# Serum metabolite changes with chronic fluoxetine in group-housed male Wistar rats

Adult male Wistar rats housed in groups were injected daily with fluoxetine (15 mg/kg, intraperitoneally) or saline for three weeks before serum was collected. Fluoxetine is a selective serotonin reuptake inhibitor antidepressant. These animals are the non-stressed controls of a chronic social isolation model of depression. Serum polar metabolites were profiled by untargeted HILIC LC with high-resolution Orbitrap mass spectrometry.

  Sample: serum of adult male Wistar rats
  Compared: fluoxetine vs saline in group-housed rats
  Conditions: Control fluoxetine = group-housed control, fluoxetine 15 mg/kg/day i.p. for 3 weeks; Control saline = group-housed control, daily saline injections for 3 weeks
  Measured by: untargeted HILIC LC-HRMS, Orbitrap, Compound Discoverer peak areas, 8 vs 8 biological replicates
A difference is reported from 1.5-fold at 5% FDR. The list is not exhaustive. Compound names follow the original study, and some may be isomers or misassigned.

Of 99 compounds compared, 2 were higher and 3 lower in “Control fluoxetine” than in “Control saline”.

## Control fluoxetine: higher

| name | factor | same direction in |
| --- | --- | --- |
| Stachydrine | 4.1-fold | 8/8 |
| CAR 3:0 | 2.4-fold | 8/8 |

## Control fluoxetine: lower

| name | factor | same direction in |
| --- | --- | --- |
| 7-Methylguanine | 3.6-fold | 8/8 |
| Histamine | 2.3-fold | 8/8 |
| Hydroxypalmitic acid | 1.6-fold | 8/8 |

Among serum metabolites that shift with the drug in these unstressed animals, stachydrine, a betaine usually of dietary plant origin, rises most strongly, and propionylcarnitine (CAR 3:0) is also higher. 7-Methylguanine, a product of RNA and DNA turnover, and histamine are lower.